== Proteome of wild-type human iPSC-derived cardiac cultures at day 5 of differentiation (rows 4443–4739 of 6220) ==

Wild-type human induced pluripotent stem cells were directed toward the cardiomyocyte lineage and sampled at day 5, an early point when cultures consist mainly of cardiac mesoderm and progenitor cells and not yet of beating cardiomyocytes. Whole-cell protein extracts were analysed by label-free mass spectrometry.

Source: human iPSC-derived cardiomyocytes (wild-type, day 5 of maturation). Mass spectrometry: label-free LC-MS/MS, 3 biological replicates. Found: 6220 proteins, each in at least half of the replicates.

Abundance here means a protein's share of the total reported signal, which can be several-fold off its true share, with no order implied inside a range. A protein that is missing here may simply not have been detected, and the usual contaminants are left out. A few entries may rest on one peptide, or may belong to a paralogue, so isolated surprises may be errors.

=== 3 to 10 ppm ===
gene	protein_name
A0A6Q8PFP0	Cyclin N-terminal domain-containing protein
AADAT	Kynurenine/alpha-aminoadipate aminotransferase, mitochondrial
ACSS2	Acetyl-coenzyme A synthetase, cytoplasmic
ACTR10	Actin-related protein 10
ACVR2B	Activin receptor type-2B
ADHFE1	Hydroxyacid-oxoacid transhydrogenase, mitochondrial
ADI1	Acireductone dioxygenase
ADNP2	Activity-dependent neuroprotector homeobox protein 2
AGPAT1	1-acyl-sn-glycerol-3-phosphate acyltransferase alpha
AGTPBP1	Cytosolic carboxypeptidase 1
AKAP13	A-kinase anchor protein 13
AP5B1	AP-5 complex subunit beta-1
ARHGAP12	ARHGAP12 protein
ARID2	AT-rich interactive domain-containing protein 2
ASXL2	Putative Polycomb group protein ASXL2
ATG2A	Autophagy-related protein 2 homolog A
ATP6AP1	V-type proton ATPase subunit S1
AUP1	Lipid droplet-regulating VLDL assembly factor AUP1
AXIN1	Axin-1
BARD1	BRCA1-associated RING domain protein 1
BBS9	Protein PTHB1
BLOC1S6	Biogenesis of lysosome-related organelles complex 1 subunit 6
BNIP1	Vesicle transport protein SEC20
BOLA1	BolA-like protein 1
BORCS5	BLOC-1-related complex subunit 5
BPHL	Serine hydrolase BPHL
BRAF	Serine/threonine-protein kinase B-raf
BRD1	Bromodomain-containing protein 1
BRD8	Bromodomain-containing protein 8
BUB1	Mitotic checkpoint serine/threonine-protein kinase BUB1
C2orf76	UPF0538 protein C2orf76
C4B	C4a anaphylatoxin
CAB39L	Calcium-binding protein 39-like
CAMK2G	Calcium/calmodulin-dependent protein kinase
CCNB1	G2/mitotic-specific cyclin-B1
CDIN1	CDAN1-interacting nuclease 1
CDK5	Cyclin-dependent kinase 5
CDKN2AIP	CDKN2A-interacting protein
CENPK	Centromere protein K
CENPX	Centromere protein X
CEP131	Centrosomal protein of 131 kDa
CEP78	Centrosomal protein of 78 kDa
CHML	Rab proteins geranylgeranyltransferase component A 2
CHRD	Chordin
CIAO2A	Cytosolic iron-sulfur assembly component 2A
CLK2	Dual-specificity protein kinase CLK2
CLUAP1	Clusterin-associated protein 1
CNOT11	CCR4-NOT transcription complex subunit 11
COL5A1	Collagen alpha-1(V) chain
CPA1	Carboxypeptidase A1
CPNE2	Copine-2
CYBC1	Essential for reactive oxygen species protein
D2HGDH	D-2-hydroxyglutarate dehydrogenase, mitochondrial
DAG1	Dystroglycan 1
DALRD3	DALR anticodon-binding domain-containing protein 3
DCAF16	DDB1- and CUL4-associated factor 16
DCUN1D5	DCN1-like protein 5
DDHD2	Triacylglycerol hydrolase DDHD2
DDX49	Probable ATP-dependent RNA helicase DDX49
DDX58	RNA helicase
DENND4C	DENN domain-containing protein 4C
DESI2	Deubiquitinase DESI2
DGKZ	Diacylglycerol kinase zeta
DHRS7B	Dehydrogenase/reductase SDR family member 7B
DHX32	Putative pre-mRNA-splicing factor ATP-dependent RNA helicase DHX32
DIXDC1	Dixin
DNAJB5	DnaJ homolog subfamily B member 5
DNM1	Dynamin GTPase
DOCK11	Dedicator of cytokinesis protein 11
DPP9	Dipeptidyl peptidase 9
DRG1	Developmentally-regulated GTP-binding protein 1
DXO	Decapping and exoribonuclease protein
E2F5	Transcription factor E2F5
EAF1	ELL-associated factor 1
EED	Polycomb protein EED
ELF2	ETS-related transcription factor Elf-2
EMILIN2	EMILIN-2
EMILIN3	EMILIN-3
ENTR1	Endosome-associated-trafficking regulator 1
ERCC3	General transcription and DNA repair factor IIH helicase/translocase subunit XPB
ERH	Enhancer of rudimentary homolog
FAM120A	Constitutive coactivator of PPAR-gamma-like protein 1
FAM193A	Protein FAM193A
FAM98C	Protein FAM98C
FASTKD2	FAST kinase domain-containing protein 2, mitochondrial
FHIP1A	FHF complex subunit HOOK-interacting protein 1A
FHL2	Four and a half LIM domains protein 2
FKBP14	Peptidyl-prolyl cis-trans isomerase FKBP14
FLRT3	Leucine-rich repeat transmembrane protein FLRT3
FOXJ3	Forkhead box protein J3
FOXP4	Forkhead box protein P4
FPGS	Folylpolyglutamate synthase, mitochondrial
FRAS1	Extracellular matrix organizing protein FRAS1
FSTL1	Follistatin-related protein 1
FYTTD1	UAP56-interacting factor
GALK2	N-acetylgalactosamine kinase
GCNT2	N-acetyllactosaminide beta-1,6-N-acetylglucosaminyl-transferase
GCSH	Glycine cleavage system H protein, mitochondrial
GFPT2	Glutamine--fructose-6-phosphate aminotransferase [isomerizing] 2
GGA2	ADP-ribosylation factor-binding protein GGA2
GID8	Glucose-induced degradation protein 8 homolog
GLRX2	Glutaredoxin-2, mitochondrial
GMEB1	Glucocorticoid modulatory element-binding protein 1
GMPPB	Mannose-1-phosphate guanylyltransferase catalytic subunit beta
GOLGA7	Golgin subfamily A member 7
GPC6	Glypican-6
GPN1	GPN-loop GTPase 1
GSE1	Genetic suppressor element 1
GTF2A1	Transcription initiation factor IIA subunit 1
HDAC4	Histone deacetylase
HDHD3	Haloacid dehalogenase-like hydrolase domain-containing protein 3
HEATR6	HEAT repeat-containing protein 6
HECTD1	E3 ubiquitin-protein ligase HECTD1
HLTF	Helicase-like transcription factor
HMOX1	Heme oxygenase 1
HOOK1	Protein Hook homolog 1
HPGD	15-hydroxyprostaglandin dehydrogenase [NAD(+)]
IFIT5	Interferon-induced protein with tetratricopeptide repeats 5
IFT57	Intraflagellar transport protein 57 homolog
IMP4	U3 small nucleolar ribonucleoprotein protein IMP4
INPP5F	Phosphatidylinositide phosphatase SAC2
INSR	Insulin receptor
INTS7	Integrator complex subunit 7
IRF2BP2	Interferon regulatory factor 2-binding protein 2
IRF2BPL	Probable E3 ubiquitin-protein ligase IRF2BPL
IRF6	Interferon regulatory factor 6
ITGA2	Integrin alpha-2
ITGA3	Integrin alpha-3
KBTBD4	Kelch repeat and BTB domain-containing protein 4
KCTD14	BTB/POZ domain-containing protein KCTD14
KIF13A	Kinesin-like protein KIF13A
KMT2D	Histone-lysine N-methyltransferase 2D
KNTC1	Kinetochore-associated protein 1
KRT7	Keratin, type II cytoskeletal 7
LAGE3	EKC/KEOPS complex subunit LAGE3
LAMTOR5	Late endosomal/lysosomal adaptor and MAPK and MTOR activator 5
LARP1	La-related protein 1
LDAH	Lipid droplet-associated hydrolase
LONP2	Lon protease homolog 2, peroxisomal
LRRC1	Leucine-rich repeat-containing protein 1
LRRC41	Leucine-rich repeat-containing protein 41
LRRC8A	Volume-regulated anion channel subunit LRRC8A
MAP1LC3B	Microtubule-associated protein 1 light chain 3 beta
MAP3K3	Mitogen-activated protein kinase kinase kinase 3
MAP3K4	Mitogen-activated protein kinase kinase kinase 4
MAPK12	Mitogen-activated protein kinase 12
MARK1	Non-specific serine/threonine protein kinase
MARK2	Non-specific serine/threonine protein kinase
MBLAC2	Acyl-coenzyme A thioesterase MBLAC2
MBTD1	MBT domain-containing protein 1
MCUR1	Mitochondrial calcium uniporter regulator 1
MDC1	Mediator of DNA damage checkpoint protein 1
MED20	Mediator of RNA polymerase II transcription subunit 20
MED8	Mediator of RNA polymerase II transcription subunit 8
MEIS1	Homeobox protein Meis1
MELK	Maternal embryonic leucine zipper kinase
MFN1	Mitofusin-1
MFSD10	Major facilitator superfamily domain-containing protein 10
MICALL1	MICAL-like protein 1
MLLT11	Protein AF1q
MOB1B	MOB kinase activator 1B
MOSPD2	Motile sperm domain-containing protein 2
MRPL13	39S ribosomal protein L13, mitochondrial
MRPS24	Small ribosomal subunit protein uS3m
MSRA	Mitochondrial peptide methionine sulfoxide reductase
MTCL2	Microtubule cross-linking factor 2
MYL7	Myosin regulatory light chain 2, atrial isoform
N4BP1	NEDD4-binding protein 1
NAGLU	Alpha-N-acetylglucosaminidase
NCOA1	Nuclear receptor coactivator 1
NDUFB4	NADH dehydrogenase [ubiquinone] 1 beta subcomplex subunit 4
NF2	Merlin
NFKBIA	NF-kappa-B inhibitor alpha
NLGN4Y	Neuroligin-4, Y-linked
NOC2L	Nucleolar complex protein 2 homolog
NOTCH2	Neurogenic locus notch homolog protein 2
NPEPL1	Probable aminopeptidase NPEPL1
NT5DC3	5'-nucleotidase domain-containing protein 3
NUDT1	Oxidized purine nucleoside triphosphate hydrolase
NUDT10	Diphosphoinositol polyphosphate phosphohydrolase 3-alpha
NUDT4	Diphosphoinositol polyphosphate phosphohydrolase 2
ORC4	Origin recognition complex subunit 4
PARS2	Probable proline--tRNA ligase, mitochondrial
PBLD	Phenazine biosynthesis-like domain-containing protein
PCGF1	Polycomb group RING finger protein 1
PCGF6	Polycomb group RING finger protein 6
PCM1	Pericentriolar material 1 protein
PDCD7	Programmed cell death protein 7
PDK3	[Pyruvate dehydrogenase (acetyl-transferring)] kinase isozyme 3, mitochondrial
PDZD11	PDZ domain-containing protein 11
PGPEP1	Pyroglutamyl-peptidase 1
PHYKPL	5-phosphohydroxy-L-lysine phospho-lyase
PI4KA	Phosphatidylinositol 4-kinase alpha
PJA1	E3 ubiquitin-protein ligase Praja-1
PKD2	Polycystin-2
PKP4	Plakophilin-4
PLD2	Phospholipase D2
PLEKHA6	Pleckstrin homology domain-containing family A member 6
PLEKHA7	Pleckstrin homology domain-containing family A member 7
PLEKHF2	Pleckstrin homology domain-containing family F member 2
PLGRKT	Plasminogen receptor (KT)
PLXNA1	Plexin-A1
PNMA1	Paraneoplastic antigen Ma1
PPM1L	Protein phosphatase 1L
PPOX	Protoporphyrinogen oxidase
PPP4R2	Serine/threonine-protein phosphatase 4 regulatory subunit 2
PPP4R3B	Serine/threonine-protein phosphatase 4 regulatory subunit 3B
PRKAA1	5'-AMP-activated protein kinase catalytic subunit alpha-1
PRKAR1B	cAMP-dependent protein kinase type I-beta regulatory subunit
PRMT7	Protein arginine N-methyltransferase 7
PRPF39	Pre-mRNA-processing factor 39
PRPF40B	PRP40 pre-mRNA processing factor 40 homolog B (Yeast), isoform CRA_a
PRPSAP1	Phosphoribosyl pyrophosphate synthase-associated protein 1
PRUNE1	Exopolyphosphatase PRUNE1
PSEN1	Presenilin
PSPH	O-phosphoserine phosphohydrolase
PTAR1	Protein prenyltransferase alpha subunit repeat-containing protein 1
PUS1	tRNA pseudouridine synthase A
PVR	Poliovirus receptor
PYCARD	Apoptosis-associated speck-like protein containing a CARD
QPCTL	Glutaminyl-peptide cyclotransferase-like protein
RAB24	Ras-related protein Rab-24
RBMS1	RNA-binding motif, single-stranded-interacting protein 1
RCL1	RNA 3'-terminal phosphate cyclase-like protein
RECQL4	DNA helicase
RIPK1	Receptor-interacting serine/threonine-protein kinase 1
RMDN1	Regulator of microtubule dynamics protein 1
RND1	Rho-related GTP-binding protein Rho6
RNF14	E3 ubiquitin-protein ligase RNF14
RNF25	E3 ubiquitin-protein ligase RNF25
RORC	Nuclear receptor ROR-gamma
RPS6KA3	Non-specific serine/threonine protein kinase
RRP15	RRP15-like protein
RSBN1	Lysine-specific demethylase 9
RTL8C	Retrotransposon Gag-like protein 8C
S100A13	Protein S100-A13
SACS	Sacsin
SBF1	Myotubularin-related protein 5
SDK2	Protein sidekick-2
SHKBP1	SH3KBP1-binding protein 1
SIX4	Homeobox protein SIX4
SLC20A2	Sodium-dependent phosphate transporter 2
SLC38A10	Putative sodium-coupled neutral amino acid transporter 10
SLC4A2	Anion exchange protein
SLC4A8	Electroneutral sodium bicarbonate exchanger 1
SLIT3	Slit homolog 3 protein
SLTM	SAFB-like transcription modulator
SMC1B	Structural maintenance of chromosomes protein 1B
SMG6	Telomerase-binding protein EST1A
SNRPC	U1 small nuclear ribonucleoprotein C
SNTB1	Beta-1-syntrophin
SNX18	Sorting nexin-18
SPAG5	Sperm-associated antigen 5
SPCS3	Signal peptidase complex subunit 3
SPG11	Spatacsin
SPG21	Maspardin
SPR	Sepiapterin reductase
SPTBN2	Spectrin beta chain, non-erythrocytic 2
SRRM1	Serine/arginine repetitive matrix protein 1
SSH1	Protein phosphatase Slingshot homolog 1
STK39	STE20/SPS1-related proline-alanine-rich protein kinase
SUV39H2	Histone-lysine N-methyltransferase SUV39H2
SYNE1	Nesprin-1
SYNPO2L	Synaptopodin 2-like protein
TARBP2	RISC-loading complex subunit TARBP2
TBL2	Transducin beta-like protein 2
TEFM	Transcription elongation factor, mitochondrial
TFB2M	Dimethyladenosine transferase 2, mitochondrial
THEM6	Protein THEM6
THUMPD1	THUMP domain-containing protein 1
TIMM21	Mitochondrial import inner membrane translocase subunit Tim21
TMEM98	Transmembrane protein 98
TNFRSF10B	Tumor necrosis factor receptor superfamily member 10B
TNS3	Tensin-3
TOR1A	Torsin-1A
TOX4	TOX high mobility group box family member 4
TRIM2	Tripartite motif-containing protein 2
TRIM26	Tripartite motif-containing protein 26
TRIM36	E3 ubiquitin-protein ligase TRIM36
TTC5	Tetratricopeptide repeat protein 5
TUSC1	Tumor suppressor candidate gene 1 protein
TXNL4A	Thioredoxin-like protein 4A
UBE2G1	Ubiquitin-conjugating enzyme E2 G1
UNC13C	Protein unc-13 homolog C
UROS	Hydroxymethylbilane hydrolyase [cyclizing]
VEZT	Vezatin
VPS39	Vam6/Vps39-like protein
WBP4	WW domain-binding protein 4
WNT5A	Protein Wnt-5a
XRN1	5'-3' exoribonuclease 1
YEATS2	YEATS domain-containing protein 2
ZER1	Protein zer-1 homolog
ZNF451	E3 SUMO-protein ligase ZNF451
ZNF512B	Zinc finger protein 512B
ZNF532	Zinc finger protein 532
ZNF813	Zinc finger protein 813
ZZEF1	Zinc finger ZZ-type and EF-hand domain-containing protein 1